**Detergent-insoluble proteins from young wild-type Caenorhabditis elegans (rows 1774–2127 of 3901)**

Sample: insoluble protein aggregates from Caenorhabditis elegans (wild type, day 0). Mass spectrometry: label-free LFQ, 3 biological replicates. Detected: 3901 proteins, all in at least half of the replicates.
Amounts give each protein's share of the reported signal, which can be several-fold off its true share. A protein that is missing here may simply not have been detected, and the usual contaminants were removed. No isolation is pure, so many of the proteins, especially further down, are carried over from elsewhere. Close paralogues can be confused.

gene	accession	name	amount (ppm)
F44E2.8	P34438	Uncharacterized protein F44E2.8	42
mrpl-19	Q95Y83	Large ribosomal subunit protein bL19m	42
lem-2	Q9XTB5	LEM protein 2	42
mai-2	O44441	ATPase inhibitor mai-2, mitochondrial	42
mrpl-16	Q22140	Large ribosomal subunit protein uL16m	42
mrp-4	G5EFP3	Multidrug resistance-associated protein 1	42
str-209	O16931	Serpentine receptor class r-10	42
mrpl-53	Q7YX52	Mitochondrial Ribosomal Protein, Large	42
ctg-1	O17907	Protein ctg-1	42
ZK673.2	Q09629	Probable adenylate kinase isoenzyme ZK673.2	42
prp-31	Q9N592	U4/U6 small nuclear ribonucleoprotein Prp31	42
mrps-31	Q09261	Small ribosomal subunit protein mS31	42
xnp-1	Q9U7E0	Transcriptional regulator ATRX homolog	42
ral-1	Q9N3F8	small monomeric GTPase	41
ipp-5	Q17848	Probable type I inositol 1,4,5-trisphosphate 5-phosphatase	41
txdc-9	Q11183	Thioredoxin domain-containing protein 9	41
prmt-9	O02325	PRotein arginine MethylTransferase	41
trd-1	P41842	Tetratricopeptide repeat-containing protein trd-1	41
gldi-2	H2KZX4	EGF-like domain-containing protein	41
hip-1	G5EE04	STI1 domain-containing protein	41
eif-2Bgamma	P80361	Translation initiation factor eIF2B subunit gamma	41
asp-13	Q22972	Peptidase A1 domain-containing protein	41
nduo-5	P24896	NADH-ubiquinone oxidoreductase chain 5	41
pqn-87	Q9U207	MATH domain-containing protein	41
ctg-2	B7WN92	CRAL-TRIO domain-containing protein	41
F26E4.3	P90850	Uncharacterized peptidase C1-like protein F26E4.3	41
T26G10.1	P34580	Putative ATP-dependent RNA helicase T26G10.1	41
deps-1	Q9N303	P-granule-associated protein deps-1	41
catp-3	O16331	Cation-transporting P-type ATPase N-terminal domain-containing protein	41
C39H7.4	Q18550	MARVEL domain-containing protein	41
CELE_F10C1.9	G4S1A4	LZ_Tnp_IS66 domain-containing protein	41
CELE_F35D11.4	Q20034	CYTH domain-containing protein	41
CELE_T16G1.7	Q9U368	CHK kinase-like domain-containing protein	41
algn-5	Q8WSL9	dolichyl-phosphate beta-glucosyltransferase	41
F59B2.3	P34480	N-acetylglucosamine-6-phosphate deacetylase	41
mrps-34	Q21601	Mitochondrial Ribosomal Protein, Small	40
mdt-1.2	O02042	Mediator of RNA polymerase II transcription subunit 1.2	40
cyn-15	Q9U1Q3	peptidylprolyl isomerase	40
CELE_Y47D9A.1	Q9N4V3	Nucleotidyl transferase domain-containing protein	40
B0495.5	Q09214	Uncharacterized protein B0495.5	40
CELE_T10B5.3	O76407	Small-subunit processome Utp12 domain-containing protein	40
vha-7	B2MZD0	V-type proton ATPase 116 kDa subunit a 4	40
gex-3	P55163	Membrane-associated protein gex-3	40
mrpl-50	Q22623	Large ribosomal subunit protein mL50	40
ctr-9	Q03560	RNA polymerase-associated protein CTR9	40
smo-1	P55853	Small ubiquitin-related modifier	40
CELE_F39H2.3	G5EE11	Aminomethyltransferase folate-binding domain-containing protein	40
rpac-40	Q9UAY9	DNA-directed RNA polymerases I and III subunit RPAC1	40
pro-2	O17580	Nucleolar complex protein 2 homolog	40
ndus-8	Q22619	Probable NADH dehydrogenase [ubiquinone] iron-sulfur protein 8, mitochondrial	40
CELE_Y105C5B.5	Q9U315	DUF4440 domain-containing protein	40
swsn-4	G5EF53	SWI/SNF chromatin remodeling complex core catalytic subunit swsn-4	40
rpb-3	Q93338	DNA-directed RNA polymerase RpoA/D/Rpb3-type domain-containing protein	40
CELE_T12D8.9	G5EBU8	Protein PFC0760c-like	40
tyms-1	Q9N588	Thymidylate synthase	40
cka-1	B3GWD5	Choline/ethanolamine kinase	40
y62h9a.4	Q9XWT4	DUF4362 domain-containing protein	40
rhgf-3	A0A0K3AWN6	DH domain-containing protein	40
timm-23	Q9XVQ2	Mitochondrial import inner membrane translocase subunit TIM23	40
rab-5	P91857	small monomeric GTPase	40
inx-16	O61787	Innexin-16	40
CELE_F20D6.11	Q19655	Rieske domain-containing protein	40
cytb-5.1	Q93315	Cytochrome b5	40
uaf-1	P90978	Splicing factor U2AF 65 kDa subunit	40
spk-1	Q03563	Serine/threonine-protein kinase spk-1	40
grld-1	H2KYB8	RRM domain-containing protein	40
ugt-26	B1Q250	UDP-glucuronosyltransferase	39
CELE_F07A11.5	Q19133	Ribokinase	39
rpc-2	Q27492	DNA-directed RNA polymerase	39
ppm-1.G	P49595	Protein phosphatase ppm-1.G	39
CELE_Y37E11B.5	Q9TYN2	tRNA-dihydrouridine(47) synthase	39
pdhk-2	Q02332	Probable [pyruvate dehydrogenase (acetyl-transferring)] kinase, mitochondrial	39
krr-1	O16311	KRR1 small subunit processome component	39
CELE_F30F8.9	Q95QI1	Letm1 RBD domain-containing protein	39
ani-2	Q09994	Anillin-like protein 2	39
unc-27	Q9GYF1	Troponin I 2	39
lys-4	Q20964	LYSozyme	39
klp-12	G5EGS3	Kinesin-like protein klp-12	39
CELE_F56A11.5	O44517	MOSC domain-containing protein	39
cox-6c	O76367	Mitochondrial cytochrome c oxidase subunit VIc/VIIs domain-containing protein	39
clec-266	H2KZ06	C-type lectin domain-containing protein	39
srp-6	G5EFH4	Serine or cysteine protease inhibitor	39
CELE_F32A5.8	Q95QH4	DeHydrogenases, Short chain	39
suf-1	Q19866	Suppressor of forked domain-containing protein	39
CELE_F37C4.6	O61196	Pyridine nucleotide-disulfide oxidoreductase domain-containing protein 2	39
fask-1	Q17532	RAP domain-containing protein	39
CELE_Y38E10A.22	H2KMK6	Armadillo-type protein	38
epg-3	Q9XWU8	Ectopic P granules protein 3	38
CELE_Y10G11A.1	Q95ZJ9	5-nucleotidase	38
clp-7	Q9N4B1	Calpain catalytic domain-containing protein	38
C05C12.5	Q17648	Phosphoprotein	38
CELE_Y69E1A.5	Q9XW37	Phosphatidylethanolamine-binding protein	38
mlc-4	Q09510	Myosin regulatory light chain	38
sacm-1l	Q93641	Phosphatidylinositol-3-phosphatase SAC1	38
mua-3	P34576	Transmembrane cell adhesion receptor mua-3	38
nep-22	Q22763	Neprilysin	38
rfc-4	P53016	Replication factor C subunit 4	38
trxr-1	Q17745	Thioredoxin reductase 1	38
T19H12.2	O01615	Acidic leucine-rich nuclear phosphoprotein 32-related protein 2	38
R107.2	P32740	ATP-dependent (S)-NAD(P)H-hydrate dehydratase	38
jmjc-1	O01658	Bifunctional lysine-specific demethylase and histidyl-hydroxylase NO66	38
lotr-1	A5Z2T6	HTH OST-type domain-containing protein	38
bca-2	Q2YS41	Carbonic anhydrase	38
mif-1	Q9U228	L-dopachrome isomerase	38
C33F10.12	Q18390	Phosphate carrier protein, mitochondrial	38
alh-5	O44555	Aldehyde dehydrogenase	38
CELE_F17A9.4	O16214	NADH:flavin oxidoreductase/NADH oxidase N-terminal domain-containing protein	38
ints-5	Q9U267	Integrator complex subunit 5	37
ndab-1	Q9U241	Acyl carrier protein	37
csn-1	Q9GS00	COP9 signalosome complex subunit 1	37
ctsa-1.2	P52715	Serine carboxypeptidase ctsa-1.2	37
mrpl-41	P90993	Large ribosomal subunit protein mL41	37
apd-3	O16637	AP-3 complex subunit delta	37
ddb-1	Q21554	DNA damage-binding protein 1	37
swsn-1	G5EF87	SWI/SNF complex subunit SMARCC2	37
ppfr-1	G5ECH5	Serine/threonine-protein phosphatase 4 regulatory subunit 1	37
lin-24	Q17410	CABIT domain-containing protein	37
cua-1	G5EE14	P-type Cu(+) transporter	37
CELE_F46G10.1	Q20476	BTB domain-containing protein	37
inx-13	O44887	Innexin	37
CELE_T05E7.1	O01862	BAAT_C domain-containing protein	37
unc-95	Q9NEZ5	LIM domain-containing protein unc-95	37
CELE_R04F11.5	Q8WQD7	Mitochondrial import inner membrane translocase subunit Tim29	37
nsph-3.2	Q17633	Nematode Specific Peptide family	37
srlf-1	Q17698	SXP/RAL-2 family protein Ani s 5-like cation-binding domain-containing protein	37
ras-2	G5EGA7	GTP binding protein	37
ppk-1	O01759	PIPK domain-containing protein	36
CELE_F55A11.6	Q2L6U7	GST C-terminal domain-containing protein	36
nono-1	B3GWA1	RRM domain-containing protein	36
kdin-1	Q27GQ4	KAP NTPase domain-containing protein	36
CELE_Y75B8A.24	Q9XW63	1-phosphatidylinositol 4-kinase	36
cogc-2	Q21444	Conserved oligomeric Golgi complex subunit 2	36
lgc-34	O17274	Neurotransmitter-gated ion-channel ligand-binding domain-containing protein	36
prp-40	P34600	WW domain-containing protein ZK1098.1	36
CELE_Y22D7AL.10	Q965Q1	10 kDa heat shock protein, mitochondrial	36
lys-8	Q09975	LYSozyme	36
CELE_Y71H2B.5	Q9N4F1	Aminotran_5 domain-containing protein	36
rab-18	Q8MXS1	Ras-related protein Rab-18	36
pho-11	Q09451	Putative acid phosphatase 11	36
ubc-18	Q21633	Ubiquitin-conjugating enzyme E2 ubc-18	36
bca-1	Q22460	Beta carbonic anhydrase 1	36
CELE_Y55F3BR.6	A0A1I6CMC9	SHSP domain-containing protein	36
semo-1	Q9XXF9	Methanethiol oxidase	36
cas-2	O02096	Adenylyl cyclase-associated protein	36
haf-6	V6CKC7	Mitochondrial potassium channel ATP-binding subunit	36
ced-10	Q03206	Ras-related protein ced-10	36
coq-3	O18235	Ubiquinone biosynthesis O-methyltransferase, mitochondrial	35
ent-2	Q93871	Equilibrative nucleoside transporter 3	35
snb-1	O02495	Synaptobrevin-1	35
ddi-1	Q17569	Protein DDI1 homolog 1	35
arx-5	Q9XWV3	Probable actin-related protein 2/3 complex subunit 3	35
stdh-1	Q17703	Putative steroid dehydrogenase 1	35
unc-84	Q20745	Nuclear migration and anchoring protein unc-84	35
col-124	Q9NAR3	Nematode cuticle collagen N-terminal domain-containing protein	35
ubc-7	P34477	Probable ubiquitin-conjugating enzyme E2 7	35
wrk-1	H2KZN9	Ig-like domain-containing protein	35
vps-29	Q9XVX5	Vacuolar protein sorting-associated protein 29	35
mppb-1	Q23295	Mitochondrial-processing peptidase subunit beta	35
CELE_Y37E11AM.3	U4PBL3	3-dehydrosphinganine reductase	35
ain-1	Q17740	ALG-1 INteracting protein	35
CELE_R119.3	O61709	DeHydrogenases, Short chain	35
natc-1	O17003	Protein MAK10 homolog	35
CELE_T18D3.1	Q22540	WD repeat-containing protein 89	35
CELE_Y54E5A.5	Q9XWK2	Polysaccharide biosynthesis domain-containing protein	35
agef-1	G5EFH7	SEC7 domain-containing protein	35
clh-1	G5EDQ0	Chloride channel protein	34
CELE_Y42H9AR.1	Q9N3Y1	PDZ GRASP-type domain-containing protein	34
col-19	P18835	Cuticle collagen 19	34
clp-4	Q8IAA9	Calpain clp-4	34
mon-2	Q19338	Monensin-resistant homolog 2	34
nduf-2.2	Q22800	Complex I-49kD	34
CELE_M01F1.4	Q5CZ47	Transmembrane protein 245	34
srp-2	O17365	Serpin domain-containing protein	34
uba-5	P91430	Ubiquitin-like modifier-activating enzyme 5	34
kin-10	P28548	Casein kinase II subunit beta	34
glh-4	O76743	ATP-dependent RNA helicase glh-4	34
rhi-1	Q20496	Probable rho GDP-dissociation inhibitor	34
vps-26	O01258	Vacuolar protein sorting-associated protein 26	34
nlt-1	Q23655	Non-specific lipid-transfer protein-like 1	34
ZK795.3	O62518	Brix domain-containing protein ZK795.3	34
slc-30a9	Q3V5J4	Proton-coupled zinc antiporter SLC30A9, mitochondrial	34
CELE_Y54G11A.4	Q9XW02	Tetratricopeptide repeat protein 38	34
B0001.4	Q17413	Probable uridine-cytidine kinase	34
CELE_F58F9.3	Q20990	Restriction endonuclease	34
istr-1	G5EDV6	IST1 homolog	34
CELE_ZC443.1	Q23320	NADP-dependent oxidoreductase domain-containing protein	34
mrps-33	Q19685	Small ribosomal subunit protein mS33	34
lea-1	A0A486WXP6	Plant Late Embryo Abundant (LEA) related	34
srrt-1	Q966L5	Serrate RNA effector molecule homolog	34
abhd-3.2	Q18610	Protein abhd-3.2	33
immp-1	Q9XVD2	Peptidase S26 domain-containing protein	33
K02C4.3	Q09931	Probable ubiquitin carboxyl-terminal hydrolase K02C4.3	33
alh-11	Q8MNS6	Aldehyde dehydrogenase domain-containing protein	33
uncp-18	O44412	Syntaxin-binding protein 1	33
ttc-4	Q09974	Cns1/TTC4 wheel domain-containing protein	33
CELE_D2030.3	P90790	Fanconi anemia group I protein	33
ergo-1	O61931	Piwi-like protein ergo-1	33
lbp-3	Q20222	Fatty acid-binding protein homolog 3	33
C29H12.2	Q18315	Sugar phosphate transporter domain-containing protein	33
metl-9	Q22123	DREV methyltransferase	33
cyn-13	Q9U2S6	Peptidyl-prolyl cis-trans isomerase E	33
rpa-2	Q95Y97	Replication protein A C-terminal domain-containing protein	33
sec-10	Q18406	Exocyst complex component 5	33
vacl-14	Q21225	Protein VAC14 homolog	33
ncbp-1	O01763	Nuclear cap-binding protein subunit 1	33
nol-10	Q19974	NUC153 domain-containing protein	33
clpp-1	Q27539	ATP-dependent Clp protease proteolytic subunit 1, mitochondrial	33
cpt-5	G5EG54	Choline/carnitine acyltransferase domain-containing protein	33
rpb-10	Q9GR61	DNA-directed RNA polymerases I, II, and III subunit RPABC5	33
plrg-1	G5EEL2	Pleiotropic regulator 1	33
dnj-9	P91243	J domain-containing protein	33
klp-18	G5EBX0	Kinesin-like protein	33
gst-35	Q8T7Z3	glutathione transferase	33
pycr-4	Q20848	Putative pyrroline-5-carboxylate reductase 4	33
CELE_F39B2.3	O45496	15-oxoprostaglandin 13-reductase	32
elpc-2	Q9NEW7	Elongator complex protein 2	32
png-1	Q9TW67	Peptide-N(4)-(N-acetyl-beta-glucosaminyl)asparagine amidase	32
hex-1	Q22492	Beta-hexosaminidase A	32
wwp-1	Q9N2Z7	E3 ubiquitin-protein ligase wwp-1	32
ugt-41	O16922	glucuronosyltransferase	32
tag-196	O16454	Cathepsin F	32
npp-23	Q17872	WD_REPEATS_REGION domain-containing protein	32
tric-1B.1	Q9NA75	Trimeric intracellular cation channel type 1B.1	32
smgl-1	P90841	Neuroblastoma-amplified sequence	32
smc-4	Q20060	Structural maintenance of chromosomes protein 4	32
fahd-1	P34673	Oxaloacetate tautomerase fahd-1, mitochondrial	32
col-14	P18834	Cuticle collagen 14	32
CELE_Y45G5AL.1	H2L0K4	Late endosomal/lysosomal adaptor and MAPK and MTOR activator 1	32
CELE_F40F8.11	Q0G828	NADAR domain-containing protein	32
tram-1	Q9XXK7	Translocating chain-associated membrane protein	32
Q9NAH1	Q9NAH1	DNA polymerase	32
klc-2	P46822	Kinesin light chain	32
C47E12.2	Q18683	ADP/ATP translocase	32
unc-11	Q9XZI6	Phosphatidylinositol-binding clathrin assembly protein unc-11	32
snr-2	P91918	Probable small nuclear ribonucleoprotein-associated protein B	32
ttr-48	Q23378	Transthyretin-like family protein	32
cox-6b	Q9BL34	Cytochrome oxidase c subunit VIb	32
penr-1	O16487	HMG box domain-containing protein	32
gldi-1	Q9TYV3	NLE domain-containing protein	32
symk-1	O16929	DUF3453 domain-containing protein	32
exos-1	Q9XXD2	Exosome complex component CSL4 homolog	32
swsn-2.2	O02101	SWI/SNF chromatin-remodeling accessory subunit 2	31
cisd-3.1	Q9U3A1	Iron-binding zinc finger CDGSH type domain-containing protein	31
gly-4	Q8I136	Polypeptide N-acetylgalactosaminyltransferase 4	31
mrpl-23	Q9GYS9	Large ribosomal subunit protein uL23m	31
fem-2	P49594	Protein phosphatase fem-2	31
ints-8	H2KML7	INTegrator complex Subunit homolog	31
grd-6	A0A3P6N661	Ground-like domain-containing protein	31
T20B12.3	P41843	Uncharacterized protein T20B12.3	31
nas-11	Q21432	Zinc metalloproteinase nas-11	31
kcc-2	V6CJH3	K+/Cl-Cotransporter	31
lpd-3	A0A0K3ATS5	Bridge-like lipid transfer protein family member 1 C-terminal domain-containing protein	31
mrpl-51	Q22438	Large ribosomal subunit protein mL51	31
vrk-1	Q19848	Serine/threonine-protein kinase VRK1	31
C16C10.2	Q09462	Probable U3 small nucleolar RNA-associated protein 11	31
ebp-1	Q9GRZ1	Microtubule End Binding Protein	31
daf-25	Q9N3Q8	Dauer abnormal formation protein 25	31
lgmn-1	G5EBF4	legumain	31
byn-1	Q20932	Uncharacterized protein byn-1	31
pmp-4	O45730	ABC transporter domain-containing protein	31
gei-15	G4SI07	GEX Interacting protein	31
CELE_T23H2.3	P91494	Transcription termination factor 2	31
CELE_ZK742.4	Q23091	NADH:flavin oxidoreductase/NADH oxidase N-terminal domain-containing protein	31
apb-3	O62348	AP-3 complex subunit beta	31
pkn-1	G5EFX2	protein kinase C	31
unc-101	P35602	AP-1 complex subunit mu-1-I	31
pes-7	O17772	Calponin-homology (CH) domain-containing protein	31
pfn-3	Q21193	Profilin-3	31
CELE_F40G9.17	C0Z1Y9	26S proteasome non-ATPase regulatory subunit 10	31
rfc-1	Q18841	Replication factor C subunit 1	31
mrpl-47	Q2L6V1	Large ribosomal subunit protein uL29m	31
faxc-2	Q9NAG5	Failed axon connections homolog	31
tiar-1	Q95QV8	Cytotoxic granule-associated RNA binding protein tiar-1	31
H2KZL1	H2KZL1	Galectin	31
acox-1.6	Q93839	Acyl-coenzyme A oxidase	31
CELE_F13H8.2	Q19433	Small-subunit processome Utp12 domain-containing protein	31
pcyt-2.1	Q9BKU2	ethanolamine-phosphate cytidylyltransferase	31
cyp-31a3	Q9N574	CYtochrome P450 family	31
C25H3.7	Q8MQC1	GST_C_6 domain-containing protein	30
fmo-5	G5ED43	Dimethylaniline monooxygenase	30
C47B2.2	Q9U3L5	Phosphoribosyltransferase domain-containing protein	30
inx-3	Q19746	Innexin-3	30
dbn-1	Q9XUT0	DreBriN 1/DreBriN-like (Where Drebrin is from Developmentally REgulated BRaIN protein) family homolog	30
vps-41	Q19954	Vacuolar protein sorting-associated protein 41 homolog	30
mrpl-18	P34378	Large ribosomal subunit protein uL18m	30
D2023.4	O17731	Thialysine N-epsilon-acetyltransferase	30
mtx-2	P34599	Metaxin-2 homolog	30
nobh-1	Q9N3D3	RNA-binding protein NOB1	30
hgrs-1	Q17796	Hepatocyte growth factor-regulated tyrosine kinase substrate	30
nrd-1	O01864	CID domain-containing protein	30
inx-15	O61786	Innexin	30
sacy-1	Q9N5K1	RNA helicase	30
C31H5.6	B3WFZ3	BAAT/acyl-CoA thioester hydrolase protein	30
kola-4	Q9XUT9	VWFA domain-containing protein	30
tbh-1	Q9XTQ6	Tyramine beta-hydroxylase	30
mex-5	Q9XUB2	Zinc finger protein mex-5	30
rad-23	Q23451	UV excision repair protein RAD23	30
ZK1098.4	P34604	Translation initiation factor eIF2B subunit alpha	30
CELE_R186.3	Q22013	ADP-ribosylation factor-related protein 1	30
mrp-7	Q9U2G5	Multidrug resistance protein mrp-7	30
CELE_T21H3.1	H2KZV5	Fungal lipase-type domain-containing protein	30
CELE_Y62E10A.6	Q9U1X0	NADPH:adrenodoxin oxidoreductase, mitochondrial	30
mog-5	Q09530	Probable pre-mRNA-splicing factor ATP-dependent RNA helicase mog-5	30
mms-19	O76384	MMS19 nucleotide excision repair protein	30
fdps-1	O62336	Farnesyl pyrophosphate synthase	30
pld-1	G5EDU3	Phospholipase	30
vps-22	Q18258	Vacuolar-sorting protein SNF8	30
C05D9.3	Q9GYK2	Uncharacterized integrin beta-like protein C05D9.3	30
hrpl-1	Q95QR5	RRM domain-containing protein	29
CELE_Y48E1C.4	Q8I0Z3	SnoaL-like domain-containing protein	29
C05D11.5	Q11185	Putative hydroxypyruvate isomerase	29
CELE_F09E5.7	Q19257	PI31_Prot_N domain-containing protein	29
slc-36.2	G4SQY7	Amino acid transporter transmembrane domain-containing protein	29
ptr-24	B6VQ55	SSD domain-containing protein	29
ergi-3	Q93878	Endoplasmic reticulum-Golgi intermediate compartment protein 3	29
fubl-2	Q7Z145	K Homology domain-containing protein	29
hpo-35	Q93726	PB1 domain-containing protein	29
CELE_ZK546.2	Q23526	Disease resistance R13L4/SHOC-2-like LRR domain-containing protein	29
ZK370.4	Q02331	Patatin-like phospholipase domain-containing protein ZK370.4	29
spds-1	B4E3X6	PABS domain-containing protein	29
gad-3	Q960A1	Probable aldehyde oxidase gad-3	29
ndab-2	Q20122	Acyl carrier protein	29
CELE_Y26E6A.3	Q7YWR7	Methyltransferase-like 26	29
mrps-28	Q9XWP0	Mitochondrial Ribosomal Protein, Small	29
B0416.5	Q11073	Uncharacterized protein B0416.5	29
dnj-10	Q8TA83	DnaJ homolog dnj-10	29
C14B9.8	P34335	Probable phosphorylase b kinase regulatory subunit alpha	29
C32E8.9	P91130	Ethylmalonyl-CoA decarboxylase	29
otub-1	Q9XVR6	Ubiquitin thioesterase otubain-like	29
trip-4	G5EDK1	ASC-1	29
bmk-1	G5EGL7	Kinesin-like protein	29
lntl-1	H2KYP1	LIN-24 (Twenty-four) Like	29
sgk-1	Q2PJ68	Serine/threonine-protein kinase sgk-1	29
CELE_T21C9.6	Q22649	Phosphoenolpyruvate synthase	29
pges-2	Q21925	Prostaglandin E synthase 2	29
C27D8.2	Q93289	BACK domain-containing protein	29
vps-36	Q19519	Vacuolar protein-sorting-associated protein 36	29
nud-1	G5EE74	Nuclear migration protein nudC	29
mrp-2	Q20943	ABC-type glutathione-S-conjugate transporter	29
snx-6	D9PTP5	PX domain-containing protein	29
cpr-4	P43508	Cathepsin B-like cysteine proteinase 4	29
CELE_F53F1.3	P91998	NADP-dependent oxidoreductase domain-containing protein	29
acsd-1	Q8T8B9	2-amino-3-carboxymuconate-6-semialdehyde decarboxylase	29
sdz-24	O16689	OB domain-containing protein	29
sem-5	P29355	Sex muscle abnormal protein 5	29
ced-7	P34358	ABC transporter ced-7	28
flad-1	Q22017	Probable FAD synthase	28
rsd-6	Q19491	Tudor domain-containing protein	28
rha-1	Q22307	ATP-dependent RNA helicase A	28
itx-1	A0A078BPJ4	InTestinal NeureXin-like	28
dad-1	P52872	Dolichyl-diphosphooligosaccharide--protein glycosyltransferase subunit dad-1	28
egg-6	P90920	Leucine-rich repeat-containing protein egg-6	28
twk-18	Q18120	TWiK family of potassium channels protein 18	28
puf-3	Q9U2G4	PUM-HD domain-containing protein	28